**Trypanosoma cruzi MOQ_001896 (dTDP-glucose 4,6-dehydratase, putative)**

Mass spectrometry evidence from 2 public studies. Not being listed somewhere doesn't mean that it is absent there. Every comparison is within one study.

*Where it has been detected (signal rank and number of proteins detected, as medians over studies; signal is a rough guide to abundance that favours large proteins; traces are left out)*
cultured cells [#450 of 1900 (1 study)]
cultured cells [#1600 of 3200 (1 study)]

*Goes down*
metacyclic trypomastigotes vs epimastigotes, in Trypanosoma cruzi Sylvio X10 metacyclic trypomastigotes purified from culture vs Trypanosoma cruzi Sylvio X10 epimastigotes from axenic culture: 3.4-fold (n=4)
amastigotes vs epimastigotes, in Trypanosoma cruzi Sylvio X10 amastigotes purified from infected H9-C2 cardiomyocyte cultures vs Trypanosoma cruzi Sylvio X10 epimastigotes from axenic culture: 6.6-fold (n=4)
cell-derived trypomastigotes vs epimastigotes, in Trypanosoma cruzi Sylvio X10 cell culture-derived trypomastigotes from infected H9-C2 cardiomyocyte cultures vs Trypanosoma cruzi Sylvio X10 epimastigotes from axenic culture: 2.9-fold (n=4)